CBLN1, Cerebellin-1 in Homo sapiens [P23435]

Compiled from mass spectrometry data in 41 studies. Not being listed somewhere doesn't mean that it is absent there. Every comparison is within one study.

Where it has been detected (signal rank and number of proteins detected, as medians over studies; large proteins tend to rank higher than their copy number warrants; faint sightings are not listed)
- cerebrospinal fluid [rank 470 of 920 (15 studies, middle half 330 to 510)]
- sperm [rank 1400 of 3800 (4 studies, 960 to 3200)]
- cerebellum [rank 1400 of 3500 (4 studies, 780 to 1800)]
- cerebellar cortex [rank 960 of 1500 (1 study)]
- germinal vesicle oocytes [rank 2400 of 6000 (1 study)]
- 2-cell embryo [rank 2500 of 6100 (1 study)]
- Purkinje cells [rank 2000 of 3400 (1 study)]
- cerebral organoids [rank 3200 of 6800 (3 studies, 2400 to 3800)]
- KCNR cells [rank 3700 of 8700 (1 study)]
- stem cell-derived islets [rank 3000 of 4700 (1 study)]
- iPSC-derived neurons [rank 4000 of 6600 (3 studies, 2600 to 4400)]
- induced neurons [rank 5000 of 8100 (2 studies, 3800 to 6200)]
- Merkel cell carcinoma xenograft tumor (Homo sapiens with Mus musculus) [rank 6400 of 11000 (1 study)]

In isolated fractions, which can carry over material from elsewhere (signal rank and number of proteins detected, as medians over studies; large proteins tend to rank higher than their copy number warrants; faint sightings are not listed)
- substantia nigra, neuromelanin granules [rank 74 of 1800 (1 study)]
- cerebral organoids, extracellular vesicles [rank 94 of 1300 (1 study)]
- blood plasma, perchloric acid-soluble fraction [rank 180 of 660 (1 study)]
- cerebrospinal fluid, bead-enriched fraction [rank 420 of 1500 (1 study)]

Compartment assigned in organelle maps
- plasma membrane [iNeurons]

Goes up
- Ngn2-induced neurons (18 days) vs hiPSCs — human hiPSC-derived Ngn2-induced neurons vs human hiPSCs — 9.3-fold (n=2)
- day 7 of neuronal induction vs undifferentiated iPSCs — human iPSC-derived cells carrying doxycycline-inducible NGN2, cultured feeder-free — quantified only in Day 7 neurons (n=3)
- day 14 of neuronal induction vs undifferentiated iPSCs — human iPSC-derived cells carrying doxycycline-inducible NGN2, cultured feeder-free — quantified only in Day 14 neurons (n=3)

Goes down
- nusinersen for 24 months vs before treatment — cerebrospinal fluid of adult patients with spinal muscular atrophy type 2 or 3 — 1.6-fold (n=4)
- HSV-1 (MOI 1, 5 days) vs mock infection — human iPSC-derived (KOLF2.1J) neurons differentiated for 21 days — 1.7-fold (n=3)